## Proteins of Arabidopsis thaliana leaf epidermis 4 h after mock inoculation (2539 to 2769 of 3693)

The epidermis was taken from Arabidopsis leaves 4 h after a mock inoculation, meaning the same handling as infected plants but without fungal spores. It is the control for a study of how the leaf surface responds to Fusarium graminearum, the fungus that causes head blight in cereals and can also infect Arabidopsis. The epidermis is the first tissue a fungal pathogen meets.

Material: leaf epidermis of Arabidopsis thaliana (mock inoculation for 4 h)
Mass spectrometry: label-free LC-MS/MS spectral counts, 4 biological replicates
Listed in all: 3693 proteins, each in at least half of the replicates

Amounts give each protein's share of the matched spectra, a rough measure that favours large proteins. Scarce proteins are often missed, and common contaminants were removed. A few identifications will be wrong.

| Rank | Gene name | Accession | Protein name | Share (ppm) | Seen in |
| --- | --- | --- | --- | --- | --- |
| 2539 | SUC2 | Q39231 | Sucrose transport protein SUC2 | 78 | 4/4 |
| 2540 | SCP2 | Q9FMN0 | Sterol carrier protein 2 | 78 | 4/4 |
| 2541 | TOM9-2 | Q9FNC9 | Mitochondrial import receptor subunit TOM9-2 | 78 | 4/4 |
| 2542 | MSBP1 | Q9XFM6 | Membrane steroid-binding protein 1 | 78 | 4/4 |
| 2543 | BETAB-AD | Q9SUS3 | Beta-adaptin-like protein B | 78 | 4/4 |
| 2544 | MT-CYB | P42792 | Cytochrome b | 78 | 4/4 |
| 2545 | rps15 | P56805 | Small ribosomal subunit protein uS15c | 78 | 4/4 |
| 2546 | PPH1 | P49599 | Protein phosphatase 2C 57 | 78 | 4/4 |
| 2547 | PSAT2 | Q9SHP0 | Phosphoserine aminotransferase 2, chloroplastic | 78 | 4/4 |
| 2548 | AGM2 | Q9FYG0 | Arabinogalactan O-methyltransferase 2 | 78 | 3/4 |
| 2549 | SEC23A | Q84WV4 | Protein transport protein SEC23 A | 78 | 4/4 |
| 2550 | ENT1 | Q8VXY7 | Equilibrative nucleotide transporter 1 | 78 | 4/4 |
| 2551 | UBP4 | Q8LAM0 | Ubiquitin carboxyl-terminal hydrolase 4 | 78 | 3/4 |
| 2552 | At3g25545 | AT3G25545 | unknown protein | 78 | 4/4 |
| 2553 | LPAT2 | Q8LG50 | 1-acyl-sn-glycerol-3-phosphate acyltransferase 2 | 78 | 4/4 |
| 2554 | STR4A | Q56XR7 | Rhodanese-like domain-containing protein 4A, chloroplastic | 78 | 4/4 |
| 2555 | At1g66680 | AT1G66680 | S-adenosyl-L-methionine-dependent methyltransferases superfamily protein | 78 | 4/4 |
| 2556 | At5g12110 | Q84WM9 | Elongation factor 1-beta 1 | 78 | 4/4 |
| 2557 | GGPPS1 | P34802 | Heterodimeric geranylgeranyl pyrophosphate synthase large subunit 1, chloroplastic | 78 | 4/4 |
| 2558 | At1g28660 | Q9FPE4 | GDSL esterase/lipase At1g28660 | 78 | 4/4 |
| 2559 | At1g65820 | AT1G65820 | microsomal glutathione s-transferase, putative | 78 | 4/4 |
| 2560 | At4g14930 | AT4G14930 | Survival protein SurE-like phosphatase/nucleotidase | 78 | 4/4 |
| 2561 | CYP89A2 | Q42602 | Cytochrome P450 89A2 | 78 | 4/4 |
| 2562 | At5g19230 | Q8GUL8 | Uncharacterized GPI-anchored protein At5g19230 | 78 | 3/4 |
| 2563 | RAD52-1 | Q9FVV7 | DNA repair RAD52-like protein 1, mitochondrial | 78 | 4/4 |
| 2564 | AAO2 | Q7G192 | Indole-3-acetaldehyde oxidase | 78 | 4/4 |
| 2565 | CRK41 | O23081 | Cysteine-rich receptor-like protein kinase 41 | 78 | 4/4 |
| 2566 | LIF2 | Q9ASP6 | Heterogeneous nuclear ribonucleoprotein Q | 78 | 4/4 |
| 2567 | HTH | Q9S746 | Protein HOTHEAD | 78 | 4/4 |
| 2568 | At5g38520 | AT5G38520 | alpha/beta-Hydrolases superfamily protein | 78 | 4/4 |
| 2569 | At3g60810 | AT3G60810 | unknown protein | 78 | 4/4 |
| 2570 | TFCD | Q8L5R3 | Tubulin-folding cofactor D | 78 | 3/4 |
| 2571 | PAO | Q9FYC2 | Pheophorbide a oxygenase, chloroplastic | 78 | 4/4 |
| 2572 | At3g59840 | AT3G59840 | unknown protein | 78 | 4/4 |
| 2573 | THY-1 | Q05762 | Bifunctional dihydrofolate reductase-thymidylate synthase 1 | 78 | 4/4 |
| 2574 | MPK18 | Q9C5C0 | Mitogen-activated protein kinase 18 | 78 | 4/4 |
| 2575 | RPL17 | Q9M385 | Large ribosomal subunit protein bL17c | 78 | 4/4 |
| 2576 | FKBP20-1 | Q9M2S7 | Peptidyl-prolyl cis-trans isomerase FKBP20-1 | 78 | 4/4 |
| 2577 | At2g01190 | AT2G01190 | Octicosapeptide/Phox/Bem1p family protein | 78 | 4/4 |
| 2578 | PAHX | Q9ZVF6 | Phytanoyl-CoA dioxygenase | 78 | 4/4 |
| 2579 | At3g24190 | AT3G24190 | Protein kinase superfamily protein | 78 | 4/4 |
| 2580 | CPA | Q8VYF5 | N-carbamoylputrescine amidase | 78 | 4/4 |
| 2581 | AOX1A | Q39219 | Ubiquinol oxidase 1a, mitochondrial | 78 | 4/4 |
| 2582 | GRXS14 | Q84Y95 | Monothiol glutaredoxin-S14, chloroplastic | 78 | 4/4 |
| 2583 | DRMH1 | P93017 | Dormancy-associated protein homolog 1 | 78 | 4/4 |
| 2584 | CSP3 | Q94C69 | Cold shock domain-containing protein 3 | 78 | 4/4 |
| 2585 | MENB | Q8GYN9 | 1,4-dihydroxy-2-naphthoyl-CoA synthase, peroxisomal | 78 | 4/4 |
| 2586 | STY8 | O22558 | Serine/threonine-protein kinase STY8 | 78 | 4/4 |
| 2587 | STP1 | P23586 | Sugar transport protein 1 | 78 | 4/4 |
| 2588 | CPSF73-I | Q9C952 | Cleavage and polyadenylation specificity factor subunit 3-I | 78 | 4/4 |
| 2589 | WDL4 | Q9SJ62 | Protein WVD2-like 4 | 78 | 4/4 |
| 2590 | MSRB1 | Q9C8M2 | Peptide methionine sulfoxide reductase B1, chloroplastic | 78 | 4/4 |
| 2591 | ABCI6 | Q9CAF5 | ABC transporter I family member 6, chloroplastic | 78 | 3/4 |
| 2592 | At1g65270 | AT1G65270 | unknown protein | 78 | 4/4 |
| 2593 | YLMG1-2 | Q9SUE0 | YlmG homolog protein 1-2, chloroplastic | 78 | 4/4 |
| 2594 | UPL3 | Q6WWW4 | E3 ubiquitin-protein ligase UPL3 | 78 | 4/4 |
| 2595 | NUP50A | Q9C829 | Nuclear pore complex protein NUP50A | 78 | 4/4 |
| 2596 | At5g22620 | Q9FNJ9 | Probable 2-carboxy-D-arabinitol-1-phosphatase | 78 | 4/4 |
| 2597 | PIN3 | Q9S7Z8 | Auxin efflux carrier component 3 | 78 | 4/4 |
| 2598 | At1g51160 | AT1G51160 | SNARE-like superfamily protein | 78 | 4/4 |
| 2599 | At2g45060 | AT2G45060 | Alanine-tRNA ligase | 78 | 4/4 |
| 2600 | DRG3 | Q9SVA6 | Developmentally-regulated G-protein 3 | 78 | 4/4 |
| 2601 | SCPL11 | Q2V465 | Serine carboxypeptidase-like 11 | 78 | 4/4 |
| 2602 | ABCG22 | Q93YS4 | ABC transporter G family member 22 | 78 | 4/4 |
| 2603 | RABB1B | Q38922 | Ras-related protein RABB1b | 78 | 4/4 |
| 2604 | XI-K | F4K5J1 | Myosin-17 | 78 | 2/4 |
| 2605 | PP2A2 | Q07098 | Serine/threonine-protein phosphatase PP2A-2 catalytic subunit | 78 | 2/4 |
| 2606 | MPK12 | Q8GYQ5 | Mitogen-activated protein kinase 12 | 78 | 2/4 |
| 2607 | VPS32.2 | Q9SZE4 | Vacuolar protein sorting-associated protein 32 homolog 2 | 78 | 2/4 |
| 2608 | At5g47030 | Q96252 | ATP synthase subunit delta', mitochondrial | 78 | 3/4 |
| 2609 | At1g29350 | AT1G29350 | Kinase-related protein of unknown function (DUF1296) | 78 | 3/4 |
| 2610 | OST1A | Q9SFX3 | Dolichyl-diphosphooligosaccharide--protein glycosyltransferase subunit 1A | 78 | 4/4 |
| 2611 | At1g27530 | Q9SXC8 | Ubiquitin-fold modifier-conjugating enzyme 1 | 78 | 4/4 |
| 2612 | ALB3 | Q8LBP4 | Inner membrane protein ALBINO3, chloroplastic | 78 | 4/4 |
| 2613 | At5g49555 | AT5G49555 | FAD/NAD(P)-binding oxidoreductase family protein | 78 | 4/4 |
| 2614 | At3g15410 | AT3G15410 | Leucine-rich repeat (LRR) family protein | 78 | 3/4 |
| 2615 | At3g17770 | AT3G17770 | Dihydroxyacetone kinase | 78 | 4/4 |
| 2616 | DEGP8 | Q9LU10 | Protease Do-like 8, chloroplastic | 78 | 4/4 |
| 2617 | PH1 | Q9ST43 | Pleckstrin homology domain-containing protein 1 | 78 | 4/4 |
| 2618 | At3g53560 | AT3G53560 | Tetratricopeptide repeat (TPR)-like superfamily protein | 78 | 4/4 |
| 2619 | PUB13 | Q9SNC6 | U-box domain-containing protein 13 | 78 | 4/4 |
| 2620 | SUN1 | Q9FF75 | SUN domain-containing protein 1 | 78 | 3/4 |
| 2621 | LUT2 | Q38932 | Lycopene epsilon cyclase, chloroplastic | 78 | 4/4 |
| 2622 | At5g52970 | Q9LVV5 | Thylakoid lumenal 15.0 kDa protein 2, chloroplastic | 78 | 4/4 |
| 2623 | ABA2 | Q9C826 | Xanthoxin dehydrogenase | 78 | 4/4 |
| 2624 | PME18 | Q1JPL7 | Pectinesterase/pectinesterase inhibitor 18 | 78 | 3/4 |
| 2625 | At2g36360 | AT2G36360 | Galactose oxidase/kelch repeat superfamily protein | 78 | 4/4 |
| 2626 | CKA1 | Q08467 | Casein kinase II subunit alpha-1 | 78 | 3/4 |
| 2627 | SOT17 | Q9FZ80 | Cytosolic sulfotransferase 17 | 78 | 4/4 |
| 2628 | RPS27AB | P59232 | Ubiquitin-ribosomal protein eS31y fusion protein | 78 | 4/4 |
| 2629 | At3g07570 | Q0WRW8 | Cytochrome b561 and DOMON domain-containing protein At3g07570 | 78 | 4/4 |
| 2630 | CID4 | Q94AM9 | Polyadenylate-binding protein-interacting protein 4 | 78 | 4/4 |
| 2631 | At1g42480 | AT1G42480 | unknown protein | 78 | 4/4 |
| 2632 | At4g33625 | AT4G33625 | FUNCTIONS IN: molecular_function unknown | 78 | 4/4 |
| 2633 | At4g28300 | AT4G28300 | Protein of unknown function (DUF1421) | 78 | 4/4 |
| 2634 | FKBP15-2 | Q38936 | Peptidyl-prolyl cis-trans isomerase FKBP15-2 | 78 | 4/4 |
| 2635 | PDF1A | Q9FV53 | Peptide deformylase 1A, chloroplastic/mitochondrial | 78 | 4/4 |
| 2636 | At1g18060 | AT1G18060 | unknown protein | 78 | 4/4 |
| 2637 | At5g18420 | AT5G18420 | unknown protein | 78 | 4/4 |
| 2638 | At5g19370 | Q93WI0 | Rhodanese-like/PpiC domain-containing protein 12, chloroplastic | 78 | 4/4 |
| 2639 | FOLD4 | O65271 | Bifunctional protein FolD 4, chloroplastic | 78 | 3/4 |
| 2640 | AAE5 | Q9FFE6 | Probable acyl-activating enzyme 5, peroxisomal | 78 | 4/4 |
| 2641 | At5g11900 | AT5G11900 | Translation initiation factor SUI1 family protein | 78 | 4/4 |
| 2642 | At5g10020 | Q0WR59 | Probable inactive receptor kinase At5g10020 | 78 | 4/4 |
| 2643 | MFDX1 | Q9M0V0 | Adrenodoxin-like protein 1, mitochondrial | 78 | 3/4 |
| 2644 | ALS | P17597 | Acetolactate synthase, chloroplastic | 78 | 4/4 |
| 2645 | KCS12 | Q9SIB2 | 3-ketoacyl-CoA synthase 12 | 78 | 3/4 |
| 2646 | MAGO | O23676 | Protein mago nashi homolog | 78 | 3/4 |
| 2647 | RLP23 | O48849 | Receptor like protein 23 | 78 | 3/4 |
| 2648 | At4g02360 | AT4G02360 | Protein of unknown function, DUF538 | 78 | 4/4 |
| 2649 | FBA4 | F4KGQ0 | Fructose-bisphosphate aldolase 4, cytosolic | 78 | 4/4 |
| 2650 | MCCB | Q9LDD8 | Methylcrotonoyl-CoA carboxylase beta chain, mitochondrial | 78 | 4/4 |
| 2651 | At4g17650 | AT4G17650 | Polyketide cyclase / dehydrase and lipid transport protein | 78 | 4/4 |
| 2652 | At3g46220 | Q9LX73 | E3 UFM1-protein ligase 1 homolog | 78 | 4/4 |
| 2653 | SEC13B | O64740 | Protein transport protein SEC13 homolog B | 78 | 4/4 |
| 2654 | MUR3 | Q7XJ98 | Xyloglucan galactosyltransferase MUR3 | 78 | 4/4 |
| 2655 | AKR4C11 | Q9M338 | Aldo-keto reductase family 4 member C11 | 78 | 4/4 |
| 2656 | PVA13 | Q84WW5 | Vesicle-associated protein 1-3 | 78 | 4/4 |
| 2657 | CYP18-2 | Q9SIH1 | Peptidyl-prolyl cis-trans isomerase CYP18-2 | 78 | 4/4 |
| 2658 | At1g26550 | AT1G26550 | FKBP-like peptidyl-prolyl cis-trans isomerase family protein | 78 | 4/4 |
| 2659 | IPK2b | Q9FLT2 | Inositol polyphosphate multikinase beta | 78 | 4/4 |
| 2660 | At5g56590 | Q9FJU9 | Glucan endo-1,3-beta-glucosidase 13 | 78 | 4/4 |
| 2661 | XXT2 | O22775 | Xyloglucan 6-xylosyltransferase 2 | 78 | 4/4 |
| 2662 | RACK1B | Q9C4Z6 | Small ribosomal subunit protein RACK1y | 78 | 4/4 |
| 2663 | ALA11 | Q9SAF5 | Probable phospholipid-transporting ATPase 11 | 78 | 4/4 |
| 2664 | FTSZ1 | Q42545 | Cell division protein FtsZ homolog 1, chloroplastic | 78 | 4/4 |
| 2665 | At1g04970 | Q9MAU5 | Putative BPI/LBP family protein At1g04970 | 78 | 4/4 |
| 2666 | PVA21 | Q9LVU1 | Vesicle-associated protein 2-1 | 78 | 4/4 |
| 2667 | At5g55450 | AT5G55450 | Bifunctional inhibitor/lipid-transfer protein/seed storage 2S albumin superfamily protein | 78 | 4/4 |
| 2668 | HDG2 | Q94C37 | Homeobox-leucine zipper protein HDG2 | 78 | 4/4 |
| 2669 | UBC27 | Q9FI61 | Ubiquitin-conjugating enzyme E2 27 | 78 | 4/4 |
| 2670 | GAUT8 | Q9LSG3 | Galacturonosyltransferase 8 | 78 | 3/4 |
| 2671 | UGT75B1 | Q9LR44 | UDP-glycosyltransferase 75B1 | 78 | 4/4 |
| 2672 | At4g05150 | AT4G05150 | Octicosapeptide/Phox/Bem1p family protein | 78 | 4/4 |
| 2673 | IPUT1 | Q8GWB7 | Inositol phosphorylceramide glucuronosyltransferase 1 | 78 | 4/4 |
| 2674 | At5g18200 | Q9FK51 | ADP-glucose phosphorylase | 78 | 4/4 |
| 2675 | VAD1 | F4HVW5 | Protein VASCULAR ASSOCIATED DEATH 1, chloroplastic | 78 | 4/4 |
| 2676 | At2g47250 | O22899 | Probable pre-mRNA-splicing factor ATP-dependent RNA helicase DEAH3 | 78 | 4/4 |
| 2677 | PAP10 | Q8W4F1 | Probable plastid-lipid-associated protein 10, chloroplastic | 78 | 4/4 |
| 2678 | CXE8 | O64640 | Probable carboxylesterase 8 | 78 | 4/4 |
| 2679 | At1g33810 | AT1G33810 | unknown protein | 78 | 4/4 |
| 2680 | MOCS2 | O22827 | Molybdopterin synthase catalytic subunit | 78 | 4/4 |
| 2681 | IPS1 | P42801 | Inositol-3-phosphate synthase isozyme 1 | 78 | 4/4 |
| 2682 | ABCB26 | Q8RY46 | ABC transporter B family member 26, chloroplastic | 78 | 4/4 |
| 2683 | GDPD5 | Q9C907 | Glycerophosphodiester phosphodiesterase GDPD5 | 78 | 3/4 |
| 2684 | IDH6 | Q8LG77 | Isocitrate dehydrogenase [NAD] catalytic subunit 6, mitochondrial | 78 | 4/4 |
| 2685 | At1g72640 | AT1G72640 | NAD(P)-binding Rossmann-fold superfamily protein | 78 | 4/4 |
| 2686 | CCC1 | Q2UVJ5 | Cation-chloride cotransporter 1 | 78 | 4/4 |
| 2687 | MBF1A | Q9SJI8 | Multiprotein-bridging factor 1a | 78 | 4/4 |
| 2688 | At1g74640 | AT1G74640 | alpha/beta-Hydrolases superfamily protein | 78 | 4/4 |
| 2689 | NAA25 | F4KEY9 | N-terminal acetyltransferase B complex auxiliary subunit NAA25 | 78 | 4/4 |
| 2690 | MTV1 | Q9C5H4 | Protein MODIFIED TRANSPORT TO THE VACUOLE 1 | 78 | 4/4 |
| 2691 | At1g76010 | AT1G76010 | Alba DNA/RNA-binding protein | 78 | 4/4 |
| 2692 | ECHIA | Q6NL24 | Probable enoyl-CoA hydratase 1, peroxisomal | 78 | 4/4 |
| 2693 | CPN60B3 | C0Z361 | Chaperonin 60 subunit beta 3, chloroplastic | 78 | 4/4 |
| 2694 | SDRA | Q9S9W2 | Short-chain dehydrogenase/reductase SDRA | 78 | 4/4 |
| 2695 | ABC1K3 | Q9MA15 | Protein ACTIVITY OF BC1 COMPLEX KINASE 3, chloroplastic | 78 | 4/4 |
| 2696 | At2g32600 | AT2G32600 | hydroxyproline-rich glycoprotein family protein | 78 | 4/4 |
| 2697 | KAI2 | Q9SZU7 | Probable esterase KAI2 | 78 | 4/4 |
| 2698 | GID8 | Q84WK5 | Protein GID8 homolog | 78 | 3/4 |
| 2699 | HST | Q1ACB3 | Homogentisate solanesyltransferase, chloroplastic | 78 | 4/4 |
| 2700 | NEET | Q9FLI7 | CDGSH iron-sulfur domain-containing protein NEET | 78 | 4/4 |
| 2701 | FHY | Q84MD8 | Bifunctional riboflavin kinase/FMN phosphatase | 78 | 4/4 |
| 2702 | VPS25 | Q8VZC9 | Vacuolar protein sorting-associated protein 25 | 78 | 4/4 |
| 2703 | At2g38790 | AT2G38790 | unknown protein | 78 | 4/4 |
| 2704 | At1g52600 | AT1G52600 | Peptidase S24/S26A/S26B/S26C family protein | 78 | 3/4 |
| 2705 | WAK4 | Q9LMN6 | Wall-associated receptor kinase 4 | 78 | 3/4 |
| 2706 | RAR1 | Q9SE33 | Cysteine and histidine-rich domain-containing protein RAR1 | 78 | 4/4 |
| 2707 | TRPA1 | O22765 | Tryptophan synthase alpha chain | 78 | 3/4 |
| 2708 | FREE1 | Q9ASS2 | Protein FREE1 | 78 | 4/4 |
| 2709 | RCE1 | Q9SDY5 | NEDD8-conjugating enzyme Ubc12 | 78 | 4/4 |
| 2710 | FSD2 | Q9LU64 | Superoxide dismutase [Fe] 2, chloroplastic | 78 | 3/4 |
| 2711 | At5g55610 | AT5G55610 | unknown protein | 78 | 3/4 |
| 2712 | HIC | Q9ZUZ0 | 3-ketoacyl-CoA synthase 13 | 78 | 4/4 |
| 2713 | ndhM | Q2V2S7 | NAD(P)H-quinone oxidoreductase subunit M, chloroplastic | 78 | 4/4 |
| 2714 | At2g04865 | F4IFD0 | Protein MAIN-LIKE 2 | 78 | 4/4 |
| 2715 | CBP20 | Q9XFD1 | Nuclear cap-binding protein subunit 2 | 78 | 4/4 |
| 2716 | RPS25A | Q9SIW5 | Small ribosomal subunit protein eS25z | 78 | 4/4 |
| 2717 | HDA19 | O22446 | Histone deacetylase 19 | 78 | 4/4 |
| 2718 | At5g18400 | Q8L7Z3 | Anamorsin homolog | 78 | 4/4 |
| 2719 | At4g33180 | AT4G33180 | alpha/beta-Hydrolases superfamily protein | 78 | 3/4 |
| 2720 | RPN3B | Q9LQR8 | 26S proteasome non-ATPase regulatory subunit 3 homolog B | 78 | 3/4 |
| 2721 | FMOGS-OX4 | Q93Y23 | Flavin-containing monooxygenase FMO GS-OX4 | 78 | 3/4 |
| 2722 | SOT18 | Q9C9C9 | Cytosolic sulfotransferase 18 | 78 | 3/4 |
| 2723 | DUT | Q9STG6 | Deoxyuridine 5'-triphosphate nucleotidohydrolase | 78 | 3/4 |
| 2724 | At3g09050 | AT3G09050 | unknown protein | 77 | 3/4 |
| 2725 | VPS32.1 | O82197 | Vacuolar protein sorting-associated protein 32 homolog 1 | 77 | 2/4 |
| 2726 | FYPP3 | Q9LHE7 | Phytochrome-associated serine/threonine-protein phosphatase 3 | 77 | 2/4 |
| 2727 | B''BETA | Q5QIT3 | Serine/threonine protein phosphatase 2A regulatory subunit B''beta | 77 | 2/4 |
| 2728 | RH12 | Q9M2E0 | DEAD-box ATP-dependent RNA helicase 12 | 62 | 2/4 |
| 2729 | E1-BETA-2 | O64688 | Pyruvate dehydrogenase E1 component subunit beta-3, chloroplastic | 62 | 2/4 |
| 2730 | HISN1B | Q8GSJ1 | ATP phosphoribosyltransferase 2, chloroplastic | 61 | 4/4 |
| 2731 | UGT78D2 | Q9LFJ8 | Flavonol 3-O-glucosyltransferase | 61 | 4/4 |
| 2732 | RABF1 | Q9CB01 | Ras-related protein RABF1 | 61 | 4/4 |
| 2733 | COAD | Q9ZPV8 | Phosphopantetheine adenylyltransferase | 61 | 4/4 |
| 2734 | NADP-ME4 | Q9CA83 | NADP-dependent malic enzyme 4, chloroplastic | 61 | 4/4 |
| 2735 | SBT4.1 | F4IG09 | Subtilisin-like protease SBT4.1 | 61 | 3/4 |
| 2736 | At5g15610 | AT5G15610 | Proteasome component (PCI) domain protein | 61 | 4/4 |
| 2737 | At2g45640 | O64644 | Histone deacetylase complex subunit SAP18 | 61 | 4/4 |
| 2738 | At1g06550 | Q9SHJ8 | 3-hydroxyisobutyryl-CoA hydrolase-like protein 5 | 61 | 4/4 |
| 2739 | ECI3 | O23300 | Enoyl-CoA delta isomerase 3 | 61 | 4/4 |
| 2740 | AHP3 | Q9SAZ5 | Histidine-containing phosphotransfer protein 3 | 61 | 4/4 |
| 2741 | NBP35 | Q8H1Q2 | Cytosolic Fe-S cluster assembly factor NBP35 | 61 | 4/4 |
| 2742 | atpI | P56758 | ATP synthase subunit a, chloroplastic | 61 | 4/4 |
| 2743 | MVP1 | Q7XA74 | Inactive GDSL esterase/lipase-like protein 25 | 61 | 4/4 |
| 2744 | PPC4-2 | O81716 | Probable protein phosphatase 2C 21 | 61 | 3/4 |
| 2745 | TRE1 | Q9SU50 | Trehalase | 60 | 4/4 |
| 2746 | HXK2 | P93834 | Hexokinase-2 | 60 | 4/4 |
| 2747 | LA1 | Q93ZV7 | La protein 1 | 60 | 4/4 |
| 2748 | VAMP722 | P47192 | Vesicle-associated membrane protein 722 | 60 | 3/4 |
| 2749 | COG6 | Q6NMI3 | Conserved oligomeric Golgi complex subunit 6 | 60 | 4/4 |
| 2750 | OVA5 | Q9LJE2 | Lysine--tRNA ligase, chloroplastic/mitochondrial | 60 | 4/4 |
| 2751 | PAO5 | Q9SU79 | Probable polyamine oxidase 5 | 60 | 3/4 |
| 2752 | At1g52730 | AT1G52730 | Transducin/WD40 repeat-like superfamily protein | 60 | 4/4 |
| 2753 | ATG7 | Q94CD5 | Ubiquitin-like modifier-activating enzyme atg7 | 60 | 3/4 |
| 2754 | CXE7 | Q9ZQ91 | Probable carboxylesterase 7 | 60 | 3/4 |
| 2755 | At5g13360 | AT5G13360 | Auxin-responsive GH3 family protein | 60 | 3/4 |
| 2756 | PNSL4 | Q9SCY3 | Photosynthetic NDH subunit of lumenal location 4, chloroplastic | 60 | 3/4 |
| 2757 | At1g68300 | AT1G68300 | Adenine nucleotide alpha hydrolases-like superfamily protein | 60 | 4/4 |
| 2758 | CESA5 | Q8L778 | Cellulose synthase A catalytic subunit 5 [UDP-forming] | 60 | 3/4 |
| 2759 | CLPP2 | Q9FN42 | ATP-dependent Clp protease proteolytic subunit 2, mitochondrial | 60 | 4/4 |
| 2760 | RPP1B | O23095 | Large ribosomal subunit protein P1z | 60 | 4/4 |
| 2761 | At5g20660 | AT5G20660 | Zn-dependent exopeptidases superfamily protein | 60 | 4/4 |
| 2762 | At5g58030 | AT5G58030 | Transport protein particle (TRAPP) component | 60 | 4/4 |
| 2763 | AGD9 | Q9FIQ0 | Probable ADP-ribosylation factor GTPase-activating protein AGD9 | 60 | 4/4 |
| 2764 | DTX33 | Q9SX83 | Protein DETOXIFICATION 33 | 60 | 4/4 |
| 2765 | At2g34930 | AT2G34930 | disease resistance family protein / LRR family protein | 60 | 4/4 |
| 2766 | rps18 | P56807 | Small ribosomal subunit protein bS18c | 60 | 4/4 |
| 2767 | At4g15545 | Q93W28 | Uncharacterized protein At4g15545 | 60 | 4/4 |
| 2768 | ndhF | P56752 | NAD(P)H-quinone oxidoreductase subunit 5, chloroplastic | 60 | 4/4 |
| 2769 | At1g01630 | AT1G01630 | Sec14p-like phosphatidylinositol transfer family protein | 60 | 3/4 |